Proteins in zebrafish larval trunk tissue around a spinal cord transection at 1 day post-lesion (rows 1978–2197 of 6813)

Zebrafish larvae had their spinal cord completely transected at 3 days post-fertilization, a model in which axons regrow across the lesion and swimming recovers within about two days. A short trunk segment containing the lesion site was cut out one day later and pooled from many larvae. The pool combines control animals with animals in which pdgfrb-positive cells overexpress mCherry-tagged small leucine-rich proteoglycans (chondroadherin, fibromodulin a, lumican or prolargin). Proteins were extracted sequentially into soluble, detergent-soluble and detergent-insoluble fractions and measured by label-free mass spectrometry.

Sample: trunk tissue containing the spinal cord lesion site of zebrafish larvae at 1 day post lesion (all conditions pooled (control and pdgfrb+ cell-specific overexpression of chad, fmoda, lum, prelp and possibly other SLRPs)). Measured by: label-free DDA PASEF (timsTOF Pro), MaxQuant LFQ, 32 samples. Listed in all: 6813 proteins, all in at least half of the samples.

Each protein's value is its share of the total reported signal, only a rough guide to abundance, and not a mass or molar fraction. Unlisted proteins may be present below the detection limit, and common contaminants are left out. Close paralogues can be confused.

Rank	Gene name	Protein	Amount (ppm)	Seen in
1978	pon2	Paraoxonase	67	32/32
1979	eif4a2	RNA helicase	67	32/32
1980	prkar2aa	Protein kinase, cAMP-dependent, regulatory, type II, alpha A	67	32/32
1981	smyd2a	N-lysine methyltransferase SMYD2-A	67	32/32
1982	tia1	Cytotoxic granule-associated RNA binding protein 1	67	32/32
1983	lpp	LIM domain-containing preferred translocation partner in lipoma	67	32/32
1984	ylpm1	YLP motif-containing 1	67	32/32
1985	ubr3	E3 ubiquitin-protein ligase ubr3	67	32/32
1986	f2	Activation peptide fragment 1	67	32/32
1987	eif2b2	Eukaryotic translation initiation factor 2B, subunit 2 beta	67	32/32
1988	adi1	Acireductone dioxygenase	67	32/32
1989	selenow2b	Selenoprotein W, 2b	67	32/32
1990	ppt1	Palmitoyl-protein hydrolase 1	67	32/32
1991	s100u	S100 calcium-binding protein U	67	32/32
1992	ubqln4	Ubiquilin 4	66	32/32
1993	pgam5	Serine/threonine-protein phosphatase PGAM5, mitochondrial	66	32/32
1994	cttn	Cortactin	66	32/32
1995	tagln	Transgelin	66	32/32
1996	susd5	Sushi domain-containing 5	66	32/32
1997	srsf9	Serine and arginine-rich-splicing factor 9	66	32/32
1998	loxl1	Lysyl oxidase homolog	66	30/32
1999	arl1	ADP-ribosylation factor-like 1	66	32/32
2000	cbsb	Cystathionine beta-synthase	66	32/32
2001	golgb1	Golgin B1	66	32/32
2002	pygl	Alpha-1,4 glucan phosphorylase	66	32/32
2003	aox3	Xanthine dehydrogenase	66	32/32
2004	ppp2r5cb	Serine/threonine protein phosphatase 2A regulatory subunit	66	32/32
2005	dnaja3a	DnaJ (Hsp40) homolog, subfamily A, member 3A	66	32/32
2006	pof1b	POF1B actin-binding protein	66	32/32
2007	rabep1	Rabaptin, RAB GTPase-binding effector protein 1	66	32/32
2008	pdia5	Protein disulfide isomerase family A, member 5	66	32/32
2009	uggt2	UDP-glucose ceramide glucosyltransferase-like 1	65	32/32
2010	rbm39b	RNA-binding motif protein 39b	65	32/32
2011	ppie	Peptidyl-prolyl cis-trans isomerase E	65	32/32
2012	si:dkey-11e23.4	Acyl-CoA thioesterase 20	65	32/32
2013	matr3l1.1	Matrin 3-like 1.1	65	32/32
2014	metap1	Methionine aminopeptidase 1	65	32/32
2015	osbp	Oxysterol-binding protein	65	32/32
2016	si:ch73-173h19.3	Si:ch73-173h19.3	65	32/32
2017	CABZ01055343.2	Carnitine O-palmitoyltransferase	65	32/32
2018	faah2b	Fatty-acid amide hydrolase 2-B	65	32/32
2019	cox17	COX17 cytochrome c oxidase assembly homolog (S. cerevisiae)	65	32/32
2020	slc8a3	Solute carrier family 8 member 3	65	32/32
2021	mgarpa	Si:ch211-235e9.8	65	32/32
2022	ggh	Folate gamma-glutamyl hydrolase	65	32/32
2023	hspa12a	Heat shock protein 12A	65	32/32
2024	tns1a	Tensin 1a	65	32/32
2025	smarcb1a	SWI/SNF-related matrix-associated actin-dependent regulator of chromatin subfamily B member 1	65	32/32
2026	nup214	Nucleoporin 214	65	32/32
2027	uap1l1	UDP-N-acetylhexosamine pyrophosphorylase-like protein 1	65	32/32
2028	crkl	V-crk avian sarcoma virus CT10 oncogene homolog-like	65	32/32
2029	atl2	Atlastin GTPase 2	65	32/32
2030	lpin1	Phosphatidate phosphatase	64	24/32
2031	si:ch211-212c13.10		64	32/32
2032	lamb2l	Laminin, beta 2-like	64	32/32
2033	mrpl39	Mitochondrial ribosomal protein L39	64	32/32
2034	papss2a	3-phosphoadenosine-5-phosphosulfate synthase	64	32/32
2035	galnt2	Polypeptide N-acetylgalactosaminyltransferase	64	32/32
2036	si:dkey-261m9.12	Si:dkey-261m9.12	64	24/32
2037	srsf7a	Serine and arginine-rich-splicing factor 7a	64	32/32
2038	sept9a	Septin 9a	64	32/32
2039	sf3b3	Splicing factor 3B subunit 3	64	32/32
2040	sept6	Septin	64	32/32
2041	fabp1b.1	Fatty acid binding protein 1-B.1	64	32/32
2042	dpm1	Dolichol-phosphate mannosyltransferase subunit 1	64	32/32
2043	rbm25b	RNA-binding motif protein 25b	64	32/32
2044	acsl1a	Acyl-CoA synthetase long chain family member 1a	64	32/32
2045	pitpnb	Phosphatidylinositol transfer protein, beta	64	32/32
2046	hgs	Hepatocyte growth factor-regulated tyrosine kinase substrate	64	32/32
2047	ddx19	RNA helicase	64	32/32
2048	fahd2a	Fumarylacetoacetate hydrolase domain-containing 2A	64	32/32
2049	ppp1cc	Serine/threonine-protein phosphatase	64	32/32
2050	ctsh	Cathepsin H	64	32/32
2051	scp2a	Acetyl-CoA C-myristoyltransferase	64	32/32
2052	ddx42	RNA helicase	64	32/32
2053	gpx1a	Glutathione peroxidase	64	32/32
2054	impdh2	Inosine-5'-monophosphate dehydrogenase 2	64	32/32
2055	vps25	Vacuolar protein-sorting-associated protein 25	63	32/32
2056	celf1	CUGBP Elav-like family member 1	63	32/32
2057	nsfb	Vesicle-fusing ATPase	63	32/32
2058	ube2kb	E2 ubiquitin-conjugating enzyme	63	24/32
2059	atp1a1a.2	Sodium/potassium-transporting ATPase subunit alpha	63	32/32
2060	nae1	NEDD8-activating enzyme E1 regulatory subunit	63	32/32
2061	mcm3	DNA helicase	63	32/32
2062	sdr16c5a	Short chain dehydrogenase/reductase family 16C, member 5a	63	32/32
2063	psmd4b	26S proteasome non-ATPase regulatory subunit 4	63	32/32
2064	clgn	Calmegin	63	32/32
2065	stag2b	Stromal antigen 2b	63	32/32
2066	prpf39	Pre-mRNA-processing factor 39	63	32/32
2067	u2af1	U2 small nuclear RNA auxiliary factor 1	63	32/32
2068	cp	Ceruloplasmin	63	32/32
2069	xpo1b	Exportin 1 (CRM1 homolog, yeast) b	63	32/32
2070	samm50b	Sorting and assembly machinery component 50 homolog B	63	32/32
2071	tfg	Tfg protein	63	32/32
2072	wbp2nl	WBP2 N-terminal-like	63	32/32
2073	ank3a	Uncharacterized protein	63	32/32
2074	si:ch73-131e21.5	RAB1A, member RAS oncogene family a	63	32/32
2075	hgd	Homogentisate 1,2-dioxygenase	63	32/32
2076	entpd1	Ectonucleoside triphosphate diphosphohydrolase 1	63	32/32
2077	sh3bgrl3	SH3 domain binding glutamic acid-rich protein like 3	63	32/32
2078	smarca5	SWI/SNF-related, matrix-associated, actin-dependent regulator of chromatin, subfamily a, member 5	63	32/32
2079	zgc:171775	Mitogen-activated protein kinase	62	32/32
2080	hcfc1b	Host cell factor C1b	62	32/32
2081	rab14	Ras-related protein Rab-14	62	32/32
2082	gb:co360592	Complex I-B15	62	32/32
2083	fen1	Flap endonuclease 1	62	32/32
2084	rnps1	RNA-binding protein with serine-rich domain 1	62	32/32
2085	aldh2.1	Aldehyde dehydrogenase 2 family member, tandem duplicate 1	62	32/32
2086	pofut1	GDP-fucose protein O-fucosyltransferase 1	62	32/32
2087	cd68	Si:ch211-212k18.7	62	32/32
2088	aldh3a2a	Aldehyde dehydrogenase	62	32/32
2089	nefmb	160 kDa neurofilament protein	62	32/32
2090	tsfm	Elongation factor Ts, mitochondrial	62	32/32
2091	carm1	Histone-arginine methyltransferase CARM1	62	32/32
2092	hdgfl2	Hepatoma-derived growth factor-related protein 2	62	32/32
2093	aoc2	Amine oxidase	62	32/32
2094	dync1li2	Dynein light intermediate chain	62	32/32
2095	rab35b	RAB35, member RAS oncogene family b	62	32/32
2096	mrps9	Mitochondrial ribosomal protein S9	62	32/32
2097	slc44a2	Choline transporter-like protein 2	62	30/32
2098	fras1	Fraser extracellular matrix complex subunit 1	62	32/32
2099	cahz	Carbonic anhydrase	62	32/32
2100	acss2	Acetyl-coenzyme A synthetase	62	32/32
2101	enosf1	L-fuconate dehydratase	62	32/32
2102	nhp2l1a	Ribonucloprotein	61	32/32
2103	nucb1	Nucleobindin-1	61	32/32
2104	ptges2	Prostaglandin E synthase 2	61	32/32
2105	sirt2	NAD-dependent protein deacetylase sirtuin-2	61	32/32
2106	hmgb1b	High mobility group box 1b	61	32/32
2107	rwdd1	RWD domain-containing 1	61	32/32
2108	thbs1b	Thrombospondin 1b	61	32/32
2109	dync1i2a	Dynein, cytoplasmic 1, intermediate chain 2a	61	32/32
2110	puf60a	Poly-U-binding-splicing factor a	61	32/32
2111	abat	(S)-3-amino-2-methylpropionate transaminase	61	32/32
2112	pfdn4	Prefoldin subunit 4	61	32/32
2113	qdprb1	Qdprb1 protein	61	31/32
2114	ddi2	Protein DDI1 homolog 2	61	32/32
2115	rtcb	RNA-splicing ligase RtcB homolog	61	32/32
2116	pdxka	Pyridoxal kinase	61	32/32
2117	rab5aa	RAB5A, member RAS oncogene family	61	32/32
2118	emg1	EMG1 N1-specific pseudouridine methyltransferase	61	32/32
2119	dock9b	Dedicator of cytokinesis 9b	61	24/32
2120	bckdk	Protein-serine/threonine kinase	61	32/32
2121	pls1	Plastin 1 (I isoform)	61	32/32
2122	tbl1xr1a	Tbl1x receptor 1a	61	32/32
2123	oxsr1a	Non-specific serine/threonine protein kinase	61	32/32
2124	slirp	SRA stem-loop-interacting RNA-binding protein	61	32/32
2125	cap2	Adenylyl cyclase-associated protein	61	32/32
2126	acad8	Acyl-CoA dehydrogenase family, member 8	61	32/32
2127	snrnp70	U1 small nuclear ribonucleoprotein 70 kDa	61	32/32
2128	higd2a	HIG1 hypoxia-inducible domain family, member 2A	60	32/32
2129	hk2	Hexokinase	60	32/32
2130	cand2	Cullin-associated and neddylation-dissociated 2 (putative)	60	32/32
2131	sephs3	Selenide, water dikinase 3	60	32/32
2132	snrnp40	Small nuclear ribonucleoprotein 40 (U5)	60	32/32
2133	impa1	Inositol-1-monophosphatase	60	32/32
2134	itga5	Integrin alpha5	60	32/32
2135	mrps34	Mitochondrial ribosomal protein S34	60	32/32
2136	pdcd6	Programmed cell death 6	60	32/32
2137	plod2	Procollagen-lysine 5-dioxygenase	60	32/32
2138	col28a2b	Collagen, type XXVIII, alpha 2b	60	32/32
2139	nip7	60S ribosome subunit biogenesis protein NIP7 homolog	60	32/32
2140	cops4	COP9 signalosome complex subunit 4	60	32/32
2141	celf2	CUGBP Elav-like family member 2	60	32/32
2142	nhlrc2	NHL repeat-containing 2	60	32/32
2143	arhgef1b	Rho guanine nucleotide exchange factor (GEF) 1b	60	32/32
2144	dnmt1	DNA (cytosine-5)-methyltransferase	60	32/32
2145	bpnt1	Bisphosphate nucleotidase 1	60	32/32
2146	glrx5	Glutaredoxin-related protein 5, mitochondrial	60	32/32
2147	copz1	Coatomer subunit zeta	60	32/32
2148	tpd52	Si:ch211-203l9.2	60	32/32
2149	agt	Angiotensin 1-10	60	32/32
2150	zgc:92360	Uncharacterized protein LOC436988	59	32/32
2151	slc1a2b	Amino acid transporter	59	32/32
2152	mcm6	DNA helicase	59	32/32
2153	dnm2b	Dynamin GTPase	59	32/32
2154	nprl2	NPR2-like, GATOR1 complex subunit	59	24/32
2155	si:ch211-11k18.4	Si:ch211-11k18.4	59	32/32
2156	dnm3a	Dynamin GTPase	59	32/32
2157	hspb11	Heat shock protein beta-11	59	32/32
2158	psmc1b	Proteasome (Prosome, macropain) 26S subunit, ATPase, 1b	59	32/32
2159	c2cd5	C2 calcium-dependent domain-containing 5	59	16/32
2160	lamtor3	Ragulator complex protein LAMTOR3	59	32/32
2161	cul5a	Cullin 5a	59	32/32
2162	rpa2	Replication protein A2	59	32/32
2163	htra1a	Serine protease HTRA1A	59	32/32
2164	clic5a	Chloride intracellular channel protein	59	32/32
2165	pmpcb		59	32/32
2166	apeh	Acyl-peptide hydrolase	59	32/32
2167	tomm34	Translocase of outer mitochondrial membrane 34	59	32/32
2168	asl	Argininosuccinate lyase	59	32/32
2169	fkbp8	Peptidylprolyl isomerase	58	32/32
2170	tinagl1	Tubulointerstitial nephritis antigen-like 1	58	32/32
2171	uso1	General vesicular transport factor p115	58	32/32
2172	map2k6	Dual specificity mitogen-activated protein kinase kinase 6	58	32/32
2173	bpnt2	Inositol monophosphatase 3	58	32/32
2174	A0A0R4II13	Complex I-B16.6	58	32/32
2175	ptk2aa	Non-specific protein-tyrosine kinase	58	32/32
2176	prkra	Interferon-inducible double-stranded RNA-dependent protein kinase activator A homolog	58	32/32
2177	si:ch211-183d21.1	Si:ch211-183d21.1	58	32/32
2178	zgc:85932	Uncharacterized protein isoform X1	58	32/32
2179	nfs1	Cysteine desulfurase, mitochondrial	58	32/32
2180	plod1a	Procollagen-lysine 5-dioxygenase	58	32/32
2181	sord	Sorbitol dehydrogenase	58	32/32
2182	chchd3b	Coiled-coil-helix-coiled-coil-helix domain-containing 3b	58	32/32
2183	LOC570492	Kelch-like family member 43	58	32/32
2184	spint1a	Serine peptidase inhibitor, Kunitz type 1 a	58	32/32
2185	gnas	GNAS complex locus	58	32/32
2186	si:ch211-222l21.1	Prothymosin alpha	58	32/32
2187	A0A0G2L9C0	Uncharacterized protein	58	32/32
2188	rnf213a	E3 ubiquitin-protein ligase rnf213-alpha	58	24/32
2189	stxbp3	Syntaxin-binding protein 3	58	32/32
2190	fam136a	Protein FAM136A	58	32/32
2191	zgc:85789	Ester hydrolase C11orf54 homolog	58	32/32
2192	lgals3	Galectin	58	32/32
2193	si:ch211-251f6.6	Fish-egg lectin-like isoform X1	57	31/32
2194	s100w	S100 calcium-binding protein W	57	32/32
2195	srsf10b	Serine and arginine-rich-splicing factor 10b	57	32/32
2196	timm44	Mitochondrial import inner membrane translocase subunit TIM44	57	32/32
2197	capn5a	Calpain 5a	57	32/32